== Danio rerio Protein phosphatase 1E (ppm1e) [Q53VM5] ==

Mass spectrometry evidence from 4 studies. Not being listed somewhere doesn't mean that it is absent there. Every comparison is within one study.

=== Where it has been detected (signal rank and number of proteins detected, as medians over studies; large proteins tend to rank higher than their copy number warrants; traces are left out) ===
telencephalon; no. 450 of 700 (1 study)
atrium; no. 1700 of 5300 (1 study)
ventricle; no. 1800 of 5000 (1 study)
eye; no. 1700 of 2700 (1 study)
PAC2 cells; no. 3500 of 6400 (1 study)

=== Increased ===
zebrafish PAC2 embryonic cell line cultured cells; day 28 (late stationary phase) vs day 4 (early exponential phase): 2× (n=3)
zebrafish PAC2 embryonic cell line cultured cells; day 18 (early stationary phase) vs day 7 (mid-exponential phase): 2.2× (n=3)